ANXA8L1 Annexin, Canis lupus [A0A5F4D0H4]

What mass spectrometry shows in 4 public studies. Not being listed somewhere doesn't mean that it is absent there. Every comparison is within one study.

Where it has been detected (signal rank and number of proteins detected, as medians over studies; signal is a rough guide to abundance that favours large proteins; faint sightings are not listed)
  MDCK cells (Canis lupus familiaris with Influenza A virus)  #71 of 1300 (1 study)
  SI-6 cells (Canis lupus familiaris with Influenza A virus)  #77 of 1300 (1 study)
  mammary tumor  #160 of 2000 (1 study)

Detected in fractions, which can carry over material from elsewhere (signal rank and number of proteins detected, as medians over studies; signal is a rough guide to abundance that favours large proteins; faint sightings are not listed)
  dog uterine stromal cells, extracellular vesicles  #56 of 2200 (1 study)
  distal colon, mucus  #190 of 3600 (1 study)
  cecum, mucus  #180 of 2700 (1 study)
  proximal colon, mucus  #220 of 3200 (1 study)
  ileum, mucus  #570 of 3100 (1 study)

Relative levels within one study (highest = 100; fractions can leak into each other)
  distal colon mucus 100, cecum mucus 99, proximal colon mucus 83, ileum mucus 21, down to stomach mucus 1

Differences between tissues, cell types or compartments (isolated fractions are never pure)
  gastrointestinal mucus from dogs | proximal colon vs jejunum | 16× higher (n=2)